Atf7 Cyclic AMP-dependent transcription factor ATF-7, Rattus norvegicus

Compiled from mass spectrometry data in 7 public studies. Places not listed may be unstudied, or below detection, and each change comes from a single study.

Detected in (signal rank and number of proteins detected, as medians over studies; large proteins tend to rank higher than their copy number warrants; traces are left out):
- NR8383 cells  #3600 of 6000 (1 study)
- bone marrow mesenchymal stromal cells  #4500 of 7300 (1 study)
- INS-1E cells  #5400 of 10000 (1 study)

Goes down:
- thapsigargin 200 nM (16 h) vs untreated [rat INS-1E insulinoma cells]: 1.6-fold (n=2)
- thapsigargin 200 nM (24 h) vs untreated [rat INS-1E insulinoma cells]: 1.6-fold (n=2)

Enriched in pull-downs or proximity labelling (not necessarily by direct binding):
- AKAP2 immunoprecipitation vs control IgG [anti-AKAP2 immunoprecipitations from primary rat cardiac fibroblasts]: quantified only in AKAP2 IP (n=3)

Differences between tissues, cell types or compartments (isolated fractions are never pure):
- cytoplasm vs total lysate [Rattus norvegicus INS-1E cells]: 1.7-fold lower (n=3)

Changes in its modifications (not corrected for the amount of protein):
- T101 phosphorylation (B0BMY0): myocardial hypertrophy and fibrosis model vs control [rat cardiac cells in an in vitro model of myocardial hypertrophy and fibrosis]: 1.5-fold lower (n=3)
- T51 phosphorylation (G3V7X9): aripiprazole vs untreated [differentiated rat L6 myotubes]: 1.8-fold higher (n=4)
- T51 phosphorylation (G3V7X9): hyperosmotic stress vs untreated [differentiated rat L6 myotubes]: 16-fold higher (n=3)
- T53 phosphorylation (G3V7X9): aripiprazole vs untreated [differentiated rat L6 myotubes]: 1.8-fold higher (n=4)
- T53 phosphorylation (G3V7X9): hyperosmotic stress vs untreated [differentiated rat L6 myotubes]: 16-fold higher (n=3)